Proteins in laser-microdissected alveoli from human nonfibrotic control lungs (1 to 466 of 1399)

Alveolar regions were cut by laser capture microdissection from stained, formalin-fixed, paraffin-embedded lung sections of people without lung fibrosis. These lungs serve as controls in a study of idiopathic pulmonary fibrosis and of the MUC5B promoter variant, its strongest genetic risk factor. The captured tissue includes the alveolar epithelium, capillaries, interstitium and resident immune cells.

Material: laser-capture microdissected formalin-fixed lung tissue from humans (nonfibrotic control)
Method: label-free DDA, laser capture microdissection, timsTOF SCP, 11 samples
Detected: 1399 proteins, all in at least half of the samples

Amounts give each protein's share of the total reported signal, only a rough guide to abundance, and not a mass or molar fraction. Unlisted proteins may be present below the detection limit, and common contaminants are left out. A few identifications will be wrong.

ACTB: 4.3%; COL1A1: 4%; HBB: 3.9%; DSP: 3.3%; HBA1: 2.8%; VIM: 2.2%; COL1A2: 1.8%; ANXA2: 1.7%; ALB: 1.5%; COL3A1: 1.4%; JUP: 1.4%; H4C1: 0.91%; GAPDH: 0.89%; KRT19: 0.8%; COL6A3: 0.78%; H2BC12: 0.74%; MYH9: 0.71%; FLNA: 0.69%; H2AC11: 0.65%; AHNAK: 0.59%; PRDX1: 0.56%; FABP5: 0.54%; PLEC: 0.52%; TUBB4B: 0.51%; LMNA: 0.48%; EEF1A1: 0.47%; RPS27A: 0.41%; DEFA1: 0.41%; MSN: 0.41%.
KRT7: 0.4%; HSPA5: 0.4%; H3C1: 0.39%; MPO: 0.37%; TAGLN2: 0.34%; HSPA8: 0.34%; VCL: 0.33%; CAT: 0.32%; KRT8: 0.32%; KRT18: 0.3%; ARG1: 0.3%; CTSD: 0.29%; AZGP1: 0.28%; H1-4: 0.28%; ANXA1: 0.28%; LTF: 0.28%; SPTBN1: 0.27%; PKM: 0.26%; S100A6: 0.26%; TPM4: 0.26%; IGHG1: 0.25%; TGM2: 0.25%; COL6A1: 0.25%; ATP5F1A: 0.25%; DPYSL2: 0.25%; LYZ: 0.24%; PDXDC1: 0.24%, seen in 8 of 11; PRDX2: 0.23%; ATP5F1B: 0.23%.
SPTAN1: 0.23%; HSP90AA1: 0.23%; DDX6: 0.23%, seen in 7 of 11; ENO1: 0.22%; TUBA1A: 0.22%; AOC3: 0.22%; EEF2: 0.22%; S100A9: 0.22%; GOLGA3: 0.21%; MYH14: 0.21%; TLN1: 0.21%; SERPINB1: 0.21%; CAVIN1: 0.2%; ADH1B: 0.2%; TIAL1: 0.2%, seen in 9 of 11; TUBB: 0.2%; ACTN4: 0.2%; ANXA5: 0.19%; COL4A2: 0.19%; HSPB1: 0.19%; SPTBN2: 0.19%, seen in 10 of 11; DYNC1H1: 0.19%; GSN: 0.18%; PABPC1: 0.18%; MYL6: 0.17%; CA1: 0.17%; DYSF: 0.17%; ALDOA: 0.17%; HSP90B1: 0.17%.
CLTC: 0.16%; FN1: 0.16%; HNRNPM: 0.16%; SFTPA2: 0.16%; YWHAE: 0.16%; ANXA3: 0.16%; COL6A2: 0.15%; IGHA1: 0.15%; HSPA1A: 0.15%; S100A8: 0.15%; TKT: 0.15%; HBD: 0.15%; FBN1: 0.15%; HNRNPA2B1: 0.15%; FGB: 0.15%; ALDH2: 0.15%; H3-7: 0.14%; PDIA3: 0.14%; APCS: 0.14%; PPIA: 0.14%; LCP1: 0.14%; GGCT: 0.14%; PLXNB2: 0.14%; EHD2: 0.13%; RPSA: 0.13%; HSP90AB1: 0.13%; MYO1C: 0.13%; C3: 0.13%; TPI1: 0.12%.
VTN: 0.12%; GSDMA: 0.12%; STOM: 0.12%; CKMT1A: 0.12%, seen in 10 of 11; LGALS7: 0.12%; SELENBP1: 0.12%; A2M: 0.12%; CFL1: 0.11%; MACF1: 0.11%, seen in 9 of 11; FLNB: 0.11%; COL4A1: 0.11%; ANXA4: 0.11%; FGA: 0.11%; CNN3: 0.11%, seen in 7 of 11; COG1: 0.11%, seen in 10 of 11; PGK1: 0.11%; NCCRP1: 0.11%; HNRNPK: 0.11%; BAZ1B: 0.1%; YWHAZ: 0.1%; PFN1: 0.1%; AGER: 0.1%; TXN: 0.1%; HSPG2: 0.1%; MDH2: 0.1%; ANXA6: 0.1%; IGKC: 0.1%; MYH10: 0.098%; PHB1: 0.096%.
CTSG: 0.095%; CALM1: 0.095%; LAMB3: 0.095%; HAL: 0.094%; PARK7: 0.094%; HSD17B4: 0.093%; MVP: 0.092%; LMNB2: 0.091%; POF1B: 0.091%; LDHA: 0.091%; TYMP: 0.09%; BLMH: 0.088%; MBNL1: 0.087%; HSPD1: 0.087%; HNRNPC: 0.086%; IQGAP1: 0.086%; LMO7: 0.085%; VAT1: 0.083%; GDI2: 0.082%; TMSB4X: 0.082%; CAP1: 0.082%; NUP107: 0.082%, seen in 9 of 11; FGG: 0.08%; HADHB: 0.08%; MYL12B: 0.079%; VCP: 0.079%; YWHAB: 0.078%; ACTG2: 0.078%; S100A4: 0.077%.
SPTB: 0.077%, seen in 10 of 11; TUBA3E: 0.076%; LDHB: 0.076%; PPL: 0.076%; SERPINB2: 0.076%; S100A11: 0.075%; BLVRB: 0.075%; YWHAH: 0.074%; EZR: 0.073%; RPS3: 0.073%; CAPZB: 0.073%; HK1: 0.072%; TUFM: 0.072%; FASN: 0.072%; P4HB: 0.072%; RACK1: 0.07%; LAMB2: 0.07%; MAOA: 0.069%; CA2: 0.068%; GSTP1: 0.068%; TF: 0.068%; CAVIN2: 0.068%; RPS18: 0.068%, seen in 10 of 11; ATP1A1: 0.067%; EHD4: 0.065%; PCBP1: 0.063%; GPI: 0.062%; SLC4A1: 0.062%; TPM3: 0.061%.
EVPL: 0.06%; HSPA9: 0.06%; SERPINA12: 0.058%; A2ML1: 0.058%; LASP1: 0.058%; ACTN1: 0.058%; SERPINA1: 0.057%; PSMA6: 0.057%; PSMA3: 0.056%; POSTN: 0.056%, seen in 9 of 11; AHNAK2: 0.055%, seen in 9 of 11; RO60: 0.055%; AHCY: 0.055%; TALDO1: 0.054%; DIAPH1: 0.054%, seen in 9 of 11; GLRX: 0.054%, seen in 10 of 11; EMILIN1: 0.054%; HNRNPU: 0.053%; ARPC4: 0.052%; SERPINA3: 0.052%, seen in 10 of 11; ALDH9A1: 0.051%; PHB2: 0.051%; CAPN1: 0.051%; SERPINB6: 0.051%; MYH11: 0.051%; PTPRF: 0.05%, seen in 9 of 11; PDLIM2: 0.05%; GNAI2: 0.05%; ATP5PO: 0.05%.
ELANE: 0.049%; RAB11B: 0.049%; ASAH1: 0.049%; LAP3: 0.049%; HNRNPA1: 0.048%; ARF3: 0.048%; HP: 0.048%; CAV1: 0.048%; RPL13: 0.047%, seen in 9 of 11; NES: 0.047%; NID1: 0.046%; MXRA5: 0.046%; ACTR3: 0.045%; PSMA1: 0.045%; IGHG3: 0.045%; CLIC1: 0.045%; PRX: 0.045%; ACADVL: 0.045%; RPL22: 0.045%; PSMB5: 0.044%; RPS16: 0.044%; EHD1: 0.044%; NONO: 0.044%; EPHX1: 0.044%, seen in 10 of 11; CBR1: 0.044%; ANXA7: 0.044%; PRDX6: 0.044%; CORO1A: 0.044%, seen in 10 of 11; YWHAG: 0.044%.
PSMB6: 0.043%; COPB2: 0.043%; RPN1: 0.042%; VDAC2: 0.042%; SLC25A3: 0.042%; SLC25A5: 0.041%; LGALS3: 0.041%; ECM1: 0.041%; MYLK: 0.041%, seen in 10 of 11; PLD3: 0.041%; IDH1: 0.041%; PSMB1: 0.04%; WDR1: 0.04%; RNH1: 0.04%; ATP6V1A: 0.04%; PGD: 0.04%, seen in 10 of 11; RAB7A: 0.039%, seen in 10 of 11; CTNNA1: 0.039%; EIF4A1: 0.039%; EEF1D: 0.039%; LAMA5: 0.039%; LTA4H: 0.039%; CCT8: 0.038%; ZYX: 0.038%; ANXA11: 0.038%; GANAB: 0.038%; RPL23A: 0.038%; ITGB1: 0.038%; GLUD1: 0.038%.
UBA1: 0.037%; RRBP1: 0.037%; HNRNPR: 0.037%; RPL7: 0.037%; NACA: 0.037%, seen in 10 of 11; RPL18: 0.036%; GOT2: 0.036%; CNDP2: 0.036%; PRKDC: 0.036%, seen in 10 of 11; PSMB4: 0.036%; RAB14: 0.035%; CKAP4: 0.035%; ILK: 0.035%; TAGLN: 0.035%, seen in 10 of 11; MAP4: 0.035%; MIF: 0.035%; HLA-B: 0.035%; CPA4: 0.035%; HADHA: 0.035%; RTN4: 0.035%; SLTM: 0.035%; PCYOX1: 0.035%; ALDH7A1: 0.034%; TNS1: 0.034%; LGALS1: 0.034%; COL5A2: 0.034%, seen in 10 of 11; TJP1: 0.034%, seen in 10 of 11; SFTPB: 0.034%; NHERF2: 0.034%.
SCEL: 0.034%; NPEPPS: 0.034%; PDLIM1: 0.034%; MAPK1: 0.034%; EPPK1: 0.034%; RAP1B: 0.034%; S100A14: 0.034%; PSMA5: 0.033%; EIF6: 0.033%; PSMA4: 0.033%; RAC1: 0.033%; RPS4X: 0.033%; CAPN7: 0.033%; DDX17: 0.033%; APOD: 0.033%; KHSRP: 0.033%, seen in 10 of 11; RAB1A: 0.033%; GGH: 0.033%; PEBP1: 0.033%; COL6A6: 0.032%; NAGK: 0.032%; RAI14: 0.032%, seen in 10 of 11; IGHG2: 0.032%; SFPQ: 0.032%; AK1: 0.032%; NIPSNAP2: 0.031%, seen in 10 of 11; SCGB1D2: 0.031%; EPB41L2: 0.031%; PFKL: 0.031%.
CAPG: 0.031%; IGLL5: 0.031%; HLA-A: 0.031%; MAP7: 0.031%, seen in 6 of 11; ALDH1A1: 0.031%; SND1: 0.031%, seen in 10 of 11; RPS9: 0.031%; HSPA12B: 0.031%; SRI: 0.03%; CAND1: 0.03%, seen in 8 of 11; NME1: 0.03%; PLP2: 0.03%; FBP1: 0.03%; G6PD: 0.029%, seen in 9 of 11; GNB2: 0.029%; EEF1G: 0.029%; RPS25: 0.029%; ARHGDIA: 0.029%; FTH1: 0.029%, seen in 9 of 11; ABCA3: 0.029%; PPIB: 0.029%; RPL31: 0.029%; COL5A1: 0.029%, seen in 9 of 11; ARHGDIB: 0.029%; PNP: 0.029%; SFN: 0.028%; CYB5A: 0.028%, seen in 10 of 11; RPS14: 0.028%; PDCD6IP: 0.028%, seen in 10 of 11.
SH3KBP1: 0.028%, seen in 8 of 11; AK3: 0.028%, seen in 9 of 11; ALOX5AP: 0.028%; TCP1: 0.028%; MUC5B: 0.028%, seen in 9 of 11; STX7: 0.027%; CES1: 0.027%; SAMHD1: 0.027%; CNPY2: 0.027%, seen in 7 of 11; DHX9: 0.027%, seen in 10 of 11; UGDH: 0.027%, seen in 8 of 11; FUBP1: 0.027%; KCTD12: 0.027%; AMY1B: 0.027%, seen in 8 of 11; RPL4: 0.026%, seen in 8 of 11; ACTR2: 0.026%, seen in 10 of 11; RPL15: 0.026%, seen in 10 of 11; HYOU1: 0.026%, seen in 9 of 11; CAPZA1: 0.026%, seen in 10 of 11; RPL8: 0.026%; CTSB: 0.026%; DDX39B: 0.026%; COL18A1: 0.026%; CTNNB1: 0.025%, seen in 10 of 11; VDAC1: 0.025%; PECAM1: 0.025%; CKB: 0.025%, seen in 10 of 11; RPS3A: 0.025%, seen in 9 of 11; HNRNPH1: 0.025%.
ATP6V1B2: 0.025%; RPL7A: 0.025%, seen in 8 of 11; PYGB: 0.025%, seen in 8 of 11; SEC23A: 0.025%; GNPDA1: 0.025%, seen in 8 of 11; SDR9C7: 0.025%; RPL11: 0.025%, seen in 10 of 11; LAMC1: 0.025%; DLST: 0.025%; PRDX5: 0.024%, seen in 10 of 11; VAMP8: 0.024%; PTMA: 0.024%; ATP6V0C: 0.024%, seen in 9 of 11; PSME1: 0.024%, seen in 10 of 11; WARS1: 0.024%; CST6: 0.024%; CYB5R3: 0.024%; RHOA: 0.024%; PSMB2: 0.024%; RAB5C: 0.024%; IGHM: 0.024%, seen in 10 of 11; CYFIP1: 0.024%; NCL: 0.024%, seen in 9 of 11; CTR9: 0.024%, seen in 6 of 11; PGM1: 0.024%, seen in 9 of 11; CALD1: 0.024%, seen in 10 of 11; XRCC5: 0.023%, seen in 10 of 11; RAN: 0.023%; RPL10A: 0.023%.
HSD17B10: 0.023%, seen in 10 of 11; RPL6: 0.023%, seen in 10 of 11; CCT2: 0.023%, seen in 9 of 11; TUBB6: 0.023%, seen in 10 of 11; AZU1: 0.023%, seen in 9 of 11; CLU: 0.023%; LTBP2: 0.023%; CSTB: 0.023%; PSMA7: 0.023%; ERP29: 0.023%, seen in 9 of 11; VPS35: 0.023%; PGM2: 0.023%, seen in 10 of 11; H2AC6: 0.023%; H1-2: 0.023%; OGDH: 0.022%, seen in 9 of 11; IGKV2-24: 0.022%, seen in 10 of 11; PDIA4: 0.022%, seen in 10 of 11; SEPTIN11: 0.022%; DSTN: 0.022%; DCXR: 0.022%; SUSD2: 0.022%, seen in 10 of 11; FYCO1: 0.022%, seen in 10 of 11; COL8A1: 0.022%; DMBT1: 0.022%; VAMP3: 0.022%, seen in 8 of 11; CSRP1: 0.022%; DPYSL3: 0.022%; PCBP2: 0.022%; CAPNS1: 0.022%.
MYADM: 0.021%, seen in 10 of 11; CTSZ: 0.021%, seen in 10 of 11.

Hemoglobin chains and albumin rank high because alveolar walls hold capillary blood. Fibrillar collagens, desmoplakin and epithelial keratins reflect the thin alveolar wall and its lining cells. Neutrophil proteins such as defensin 1 and myeloperoxidase also appear among the more abundant proteins.